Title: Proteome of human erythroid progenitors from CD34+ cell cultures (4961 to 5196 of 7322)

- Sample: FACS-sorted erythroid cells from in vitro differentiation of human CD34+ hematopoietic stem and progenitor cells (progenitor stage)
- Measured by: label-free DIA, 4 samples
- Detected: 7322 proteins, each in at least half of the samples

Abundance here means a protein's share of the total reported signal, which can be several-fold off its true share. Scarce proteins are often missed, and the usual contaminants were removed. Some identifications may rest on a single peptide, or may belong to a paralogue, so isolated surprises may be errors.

4961. DCAF6 DDB1- and CUL4-associated factor 6 — 12 ppm
4962. REPIN1 DNA-binding protein REPIN1 — 12 ppm
4963. CIZ1 Cip1-interacting zinc finger protein — 12 ppm
4964. TSC2 Tuberin — 12 ppm
4965. NPTN Neuroplastin — 12 ppm
4966. CXADR Coxsackievirus and adenovirus receptor — 12 ppm
4967. BCAP29 B-cell receptor-associated protein 29 — 12 ppm
4968. C1orf198 Uncharacterized protein C1orf198 — 12 ppm
4969. KAT7 Histone acetyltransferase KAT7 — 12 ppm
4970. IKZF2 Zinc finger protein Helios — 12 ppm
4971. CYP20A1 Cytochrome P450 20A1 — 12 ppm
4972. CLPTM1L Lipid scramblase CLPTM1L — 12 ppm
4973. DNAJC6 Auxilin — 12 ppm
4974. HELLS Lymphoid-specific helicase — 12 ppm
4975. TMEM258 Dolichyl-diphosphooligosaccharide--protein glycosyltransferase subunit TMEM258 — 12 ppm
4976. SKA2 Spindle and kinetochore-associated protein 2 — 12 ppm
4977. MKRN1 E3 ubiquitin-protein ligase makorin-1 — 12 ppm
4978. TTK Dual specificity protein kinase TTK — 12 ppm
4979. TBC1D17 TBC1 domain family member 17 — 12 ppm
4980. PARG Poly(ADP-ribose) glycohydrolase — 12 ppm
4981. C19orf25 UPF0449 protein C19orf25 — 12 ppm
4982. ZNF609 Zinc finger protein 609 — 12 ppm
4983. ALKBH2 DNA oxidative demethylase ALKBH2 — 12 ppm
4984. TPRG1L Tumor protein p63-regulated gene 1-like protein — 12 ppm
4985. TPRA1 Transmembrane protein adipocyte-associated 1 — 12 ppm, detected in 3 of 4
4986. RSBN1 Lysine-specific demethylase 9 — 12 ppm
4987. PIGU GPI-anchor transamidase component PIGU — 12 ppm
4988. MMGT1 ER membrane protein complex subunit 5 — 12 ppm
4989. DUS1L tRNA-dihydrouridine(16/17) synthase [NAD(P)(+)]-like — 12 ppm
4990. MLF2 Myeloid leukemia factor 2 — 12 ppm
4991. WRN Bifunctional 3'-5' exonuclease/ATP-dependent helicase WRN — 12 ppm
4992. PRKAR1B cAMP-dependent protein kinase type I-beta regulatory subunit — 12 ppm
4993. DGKA Diacylglycerol kinase alpha — 12 ppm
4994. BRMS1 Breast cancer metastasis-suppressor 1 — 12 ppm
4995. SIRT6 NAD-dependent protein deacylase sirtuin-6 — 12 ppm
4996. BRD7 Bromodomain-containing protein 7 — 12 ppm
4997. CCNT1 Cyclin-T1 — 12 ppm
4998. ATG16L1 Autophagy-related protein 16-1 — 12 ppm
4999. PHKB Phosphorylase b kinase regulatory subunit beta — 12 ppm
5000. GLE1 mRNA export factor GLE1 — 12 ppm
5001. NHERF2 Na(+)/H(+) exchange regulatory cofactor NHE-RF2 — 12 ppm, detected in 2 of 4
5002. SLC25A29 Mitochondrial basic amino acids transporter — 12 ppm
5003. NDUFAF7 Protein arginine methyltransferase NDUFAF7, mitochondrial — 12 ppm
5004. AGAP2 Arf-GAP with GTPase, ANK repeat and PH domain-containing protein 2 — 12 ppm
5005. ZNF451 E3 SUMO-protein ligase ZNF451 — 12 ppm
5006. BARGIN Bargin — 12 ppm
5007. ORM1 Alpha-1-acid glycoprotein 1 — 12 ppm
5008. SHFL Shiftless antiviral inhibitor of ribosomal frameshifting protein — 12 ppm
5009. STAT6 Signal transducer and activator of transcription 6 — 12 ppm
5010. CETN3 Centrin-3 — 12 ppm
5011. CGAS Cyclic GMP-AMP synthase — 12 ppm
5012. SMIM11 Small integral membrane protein 11 — 12 ppm
5013. OSBPL6 Oxysterol-binding protein-related protein 6 — 12 ppm
5014. RNF25 E3 ubiquitin-protein ligase RNF25 — 12 ppm
5015. GTPBP8 GTP-binding protein 8 — 12 ppm
5016. WIZ Protein Wiz — 12 ppm
5017. MT1E Metallothionein-1E — 12 ppm
5018. NAT1 Arylamine N-acetyltransferase 1 — 12 ppm
5019. FKBP9 Peptidyl-prolyl cis-trans isomerase FKBP9 — 11 ppm
5020. KDM4B Isoform of O94953, Lysine-specific demethylase 4B — 11 ppm
5021. DCAF16 DDB1- and CUL4-associated factor 16 — 11 ppm
5022. ZMYM2 Zinc finger MYM-type protein 2 — 11 ppm
5023. NUDT9 ADP-ribose pyrophosphatase, mitochondrial — 11 ppm
5024. TOR1B Torsin-1B — 11 ppm
5025. C3orf38 Uncharacterized protein C3orf38 — 11 ppm
5026. NRBF2 Nuclear receptor-binding factor 2 — 11 ppm
5027. GSPT2 Eukaryotic peptide chain release factor GTP-binding subunit ERF3B — 11 ppm
5028. NCEH1 Neutral cholesterol ester hydrolase 1 — 11 ppm
5029. PFKFB4 6-phosphofructo-2-kinase/fructose-2,6-bisphosphatase 4 — 11 ppm
5030. PPP2R2D Serine/threonine-protein phosphatase 2A 55 kDa regulatory subunit B delta isoform — 11 ppm
5031. GAN Gigaxonin — 11 ppm
5032. ZNHIT3 Zinc finger HIT domain-containing protein 3 — 11 ppm
5033. TRIM65 E3 ubiquitin-protein ligase TRIM65 — 11 ppm
5034. LIMD1 LIM domain-containing protein 1 — 11 ppm
5035. APH1A Gamma-secretase subunit APH-1A — 11 ppm
5036. VTI1A Vesicle transport through interaction with t-SNAREs homolog 1A — 11 ppm
5037. COG3 Conserved oligomeric Golgi complex subunit 3 — 11 ppm
5038. SPR Sepiapterin reductase — 11 ppm
5039. BAZ2A Bromodomain adjacent to zinc finger domain protein 2A — 11 ppm
5040. DENND4C DENN domain-containing protein 4C — 11 ppm
5041. MED10 Mediator of RNA polymerase II transcription subunit 10 — 11 ppm
5042. BICD2 Protein bicaudal D homolog 2 — 11 ppm
5043. EMC10 ER membrane protein complex subunit 10 — 11 ppm
5044. ATP1B1 Sodium/potassium-transporting ATPase subunit beta-1 — 11 ppm, detected in 3 of 4
5045. STAT2 Signal transducer and activator of transcription 2 — 11 ppm
5046. NCKIPSD NCK-interacting protein with SH3 domain — 11 ppm
5047. TRAM1 Translocating chain-associated membrane protein 1 — 11 ppm
5048. C5orf24 UPF0461 protein C5orf24 — 11 ppm
5049. CDS2 Phosphatidate cytidylyltransferase 2 — 11 ppm
5050. CWC25 Pre-mRNA-splicing factor CWC25 homolog — 11 ppm
5051. TNS1 Isoform of Q9HBL0, Tensin-1 — 11 ppm
5052. SAP130 Histone deacetylase complex subunit SAP130 — 11 ppm
5053. ATP7A Copper-transporting ATPase 1 — 11 ppm
5054. SCAF1 Splicing factor, arginine/serine-rich 19 — 11 ppm
5055. TUT7 Terminal uridylyltransferase 7 — 11 ppm
5056. IL16 Pro-interleukin-16 — 11 ppm
5057. MITD1 MIT domain-containing protein 1 — 11 ppm
5058. APP Amyloid-beta precursor protein — 11 ppm
5059. PPCDC Phosphopantothenoylcysteine decarboxylase — 11 ppm
5060. SMG6 Telomerase-binding protein EST1A — 11 ppm
5061. KIF3B Kinesin-like protein KIF3B — 11 ppm, detected in 3 of 4
5062. POMGNT2 Protein O-linked-mannose beta-1,4-N-acetylglucosaminyltransferase 2 — 11 ppm
5063. TAF6L TAF6-like RNA polymerase II p300/CBP-associated factor-associated factor 65 kDa subunit 6L — 11 ppm
5064. APEX2 DNA-(apurinic or apyrimidinic site) endonuclease 2 — 11 ppm
5065. UNG Uracil-DNA glycosylase — 11 ppm
5066. DGCR8 Microprocessor complex subunit DGCR8 — 11 ppm
5067. NCDN Neurochondrin — 11 ppm
5068. NAA35 N-alpha-acetyltransferase 35, NatC auxiliary subunit — 11 ppm
5069. GNPDA2 Glucosamine-6-phosphate deaminase 2 — 11 ppm
5070. CCNDBP1 Cyclin-D1-binding protein 1 — 11 ppm
5071. DECR2 Peroxisomal 2,4-dienoyl-CoA reductase [(3E)-enoyl-CoA-producing] — 11 ppm
5072. ENPP4 Bis(5'-adenosyl)-triphosphatase ENPP4 — 11 ppm
5073. GLTP Glycolipid transfer protein — 11 ppm
5074. LIAS Lipoyl synthase, mitochondrial — 11 ppm
5075. AEBP2 Zinc finger protein AEBP2 — 11 ppm
5076. FAM76B Protein FAM76B — 11 ppm
5077. STK11 Serine/threonine-protein kinase STK11 — 11 ppm
5078. HUS1 Checkpoint protein HUS1 — 11 ppm
5079. BIRC5 Baculoviral IAP repeat-containing protein 5 — 11 ppm
5080. ERC1 ELKS/Rab6-interacting/CAST family member 1 — 11 ppm
5081. PRKCI Protein kinase C iota type — 11 ppm
5082. SASH3 SAM and SH3 domain-containing protein 3 — 11 ppm
5083. ILRUN Protein ILRUN — 11 ppm
5084. FAM107B Protein FAM107B — 11 ppm
5085. DERL2 Derlin-2 — 11 ppm
5086. KLF1 Krueppel-like factor 1 — 11 ppm
5087. OXR1 Oxidation resistance protein 1 — 11 ppm
5088. PAK4 Serine/threonine-protein kinase PAK 4 — 11 ppm
5089. ATRIP ATR-interacting protein — 11 ppm
5090. MCEE Methylmalonyl-CoA epimerase, mitochondrial — 11 ppm
5091. CTDSP1 Carboxy-terminal domain RNA polymerase II polypeptide A small phosphatase 1 — 11 ppm
5092. GGA3 ADP-ribosylation factor-binding protein GGA3 — 11 ppm
5093. ZNF639 Zinc finger protein 639 — 11 ppm
5094. CDK5RAP1 Mitochondrial tRNA methylthiotransferase CDK5RAP1 — 11 ppm
5095. SLC5A6 Sodium-dependent multivitamin transporter — 11 ppm
5096. YJU2 Splicing factor YJU2 — 11 ppm
5097. C16orf54 Transmembrane protein C16orf54 — 11 ppm
5098. ZC3H7A Zinc finger CCCH domain-containing protein 7A — 11 ppm
5099. CCNB2 G2/mitotic-specific cyclin-B2 — 11 ppm
5100. NSUN6 tRNA (cytosine(72)-C(5))-methyltransferase NSUN6 — 11 ppm
5101. ANKRD52 Serine/threonine-protein phosphatase 6 regulatory ankyrin repeat subunit C — 11 ppm
5102. C1R Complement C1r subcomponent — 11 ppm
5103. SURF2 Surfeit locus protein 2 — 11 ppm
5104. RMND1 Required for meiotic nuclear division protein 1 homolog — 11 ppm
5105. MSH3 DNA mismatch repair protein Msh3 — 11 ppm
5106. ANKLE2 Ankyrin repeat and LEM domain-containing protein 2 — 11 ppm
5107. OIP5 Protein Mis18-beta — 11 ppm
5108. ATRX Transcriptional regulator ATRX — 11 ppm
5109. HECTD3 E3 ubiquitin-protein ligase HECTD3 — 11 ppm
5110. RBCK1 RanBP-type and C3HC4-type zinc finger-containing protein 1 — 11 ppm
5111. TNIP1 TNFAIP3-interacting protein 1 — 11 ppm
5112. CENPF Centromere protein F — 11 ppm
5113. COG1 Conserved oligomeric Golgi complex subunit 1 — 11 ppm
5114. TAP1 Antigen peptide transporter 1 — 11 ppm
5115. TRIP4 Activating signal cointegrator 1 — 11 ppm
5116. USP34 Ubiquitin carboxyl-terminal hydrolase 34 — 11 ppm
5117. ATG13 Autophagy-related protein 13 — 11 ppm
5118. TIMM10B Mitochondrial import inner membrane translocase subunit Tim10 B — 11 ppm
5119. CD99L2 CD99 antigen-like protein 2 — 11 ppm
5120. GTPBP2 GTP-binding protein 2 — 11 ppm
5121. IQSEC1 IQ motif and SEC7 domain-containing protein 1 — 11 ppm
5122. UCKL1 Uridine-cytidine kinase-like 1 — 11 ppm
5123. ADAM15 Disintegrin and metalloproteinase domain-containing protein 15 — 11 ppm
5124. PHF12 Isoform of Q96QT6, PHD finger protein 12 — 11 ppm, detected in 2 of 4
5125. GLMN Glomulin — 11 ppm
5126. GPT Alanine aminotransferase 1 — 11 ppm
5127. METTL25 Probable methyltransferase-like protein 25 — 11 ppm
5128. PANK4 4'-phosphopantetheine phosphatase — 11 ppm
5129. SLC45A3 Solute carrier family 45 member 3 — 11 ppm
5130. UBA52 Isoform of P62987, Ubiquitin-60S ribosomal protein L40 — 11 ppm
5131. NABP1 SOSS complex subunit B2 — 11 ppm
5132. PCGF6 Polycomb group RING finger protein 6 — 11 ppm
5133. NOL12 Nucleolar protein 12 — 11 ppm
5134. GTF3C6 General transcription factor 3C polypeptide 6 — 11 ppm
5135. GOLGA4 Golgin subfamily A member 4 — 11 ppm
5136. RPAIN RPA-interacting protein — 11 ppm
5137. CLIP2 CAP-Gly domain-containing linker protein 2 — 11 ppm
5138. TRIP6 Thyroid receptor-interacting protein 6 — 11 ppm
5139. LRRC58 Leucine-rich repeat-containing protein 58 — 11 ppm
5140. GON4L GON-4-like protein — 11 ppm
5141. OSBPL9 Oxysterol-binding protein-related protein 9 — 11 ppm
5142. MTR Methionine synthase — 11 ppm
5143. CR1 Complement receptor type 1 — 11 ppm
5144. REPS1 RalBP1-associated Eps domain-containing protein 1 — 11 ppm
5145. SLMAP Sarcolemmal membrane-associated protein — 11 ppm
5146. ARL15 ADP-ribosylation factor-like protein 15 — 11 ppm
5147. BAG4 BAG family molecular chaperone regulator 4 — 11 ppm
5148. FBXO28 F-box only protein 28 — 11 ppm
5149. MTMR6 Phosphatidylinositol-3,5-bisphosphate 3-phosphatase MTMR6 — 11 ppm
5150. DNAJB4 DnaJ homolog subfamily B member 4 — 11 ppm
5151. WDR41 WD repeat-containing protein 41 — 11 ppm
5152. JUNB Transcription factor JunB — 11 ppm
5153. PROS1 Vitamin K-dependent protein S — 11 ppm
5154. JAK2 Tyrosine-protein kinase JAK2 — 11 ppm
5155. CARD19 Caspase recruitment domain-containing protein 19 — 11 ppm
5156. POP5 Ribonuclease P/MRP protein subunit POP5 — 11 ppm
5157. SRR Serine racemase — 11 ppm
5158. MTURN Maturin — 11 ppm
5159. SLC26A2 Sulfate transporter — 11 ppm
5160. N4BP1 NEDD4-binding protein 1 — 11 ppm
5161. FOXP1 Forkhead box protein P1 — 11 ppm
5162. MALSU1 Mitochondrial assembly of ribosomal large subunit protein 1 — 11 ppm
5163. HEATR5B HEAT repeat-containing protein 5B — 11 ppm
5164. CRADD Death domain-containing protein CRADD — 11 ppm
5165. GTF2E1 General transcription factor IIE subunit 1 — 11 ppm
5166. RLIG1 RNA ligase 1 — 11 ppm
5167. ELL RNA polymerase II elongation factor ELL — 11 ppm
5168. OMA1 Metalloendopeptidase OMA1, mitochondrial — 11 ppm
5169. ZDHHC5 Palmitoyltransferase ZDHHC5 — 11 ppm
5170. MEX3B RNA-binding protein MEX3B — 11 ppm
5171. GTPBP6 Putative GTP-binding protein 6 — 11 ppm
5172. BARD1 BRCA1-associated RING domain protein 1 — 11 ppm
5173. LDLRAP1 Low density lipoprotein receptor adapter protein 1 — 10 ppm
5174. CDK13 Cyclin-dependent kinase 13 — 10 ppm
5175. FAM50B Protein FAM50B — 10 ppm
5176. UQCC5 Ubiquinol-cytochrome c reductase complex assembly factor 5 — 10 ppm, detected in 3 of 4
5177. TUBB4A Isoform of P04350, Tubulin beta-4A chain — 10 ppm
5178. ARHGEF18 Rho guanine nucleotide exchange factor 18 — 10 ppm
5179. ZFPM1 Zinc finger protein ZFPM1 — 10 ppm
5180. RDH10 Retinol dehydrogenase 10 — 10 ppm
5181. VPS35L VPS35 endosomal protein-sorting factor-like — 10 ppm
5182. MUL1 Mitochondrial ubiquitin ligase activator of NFKB 1 — 10 ppm
5183. TCF12 Transcription factor 12 — 10 ppm
5184. GCC2 GRIP and coiled-coil domain-containing protein 2 — 10 ppm
5185. INO80C INO80 complex subunit C — 10 ppm
5186. NUDT12 NAD-capped RNA hydrolase NUDT12 — 10 ppm
5187. GALNT6 Polypeptide N-acetylgalactosaminyltransferase 6 — 10 ppm
5188. MYO1C Unconventional myosin-Ic — 10 ppm
5189. WDR13 WD repeat-containing protein 13 — 10 ppm
5190. VANGL1 Vang-like protein 1 — 10 ppm
5191. MLLT1 Protein ENL — 10 ppm
5192. CDCA7L Cell division cycle-associated 7-like protein — 10 ppm
5193. NMNAT1 Nicotinamide/nicotinic acid mononucleotide adenylyltransferase 1 — 10 ppm
5194. POM121C Nuclear envelope pore membrane protein POM 121C — 10 ppm
5195. ATM Serine-protein kinase ATM — 10 ppm
5196. MRS2 Magnesium transporter MRS2 homolog, mitochondrial — 10 ppm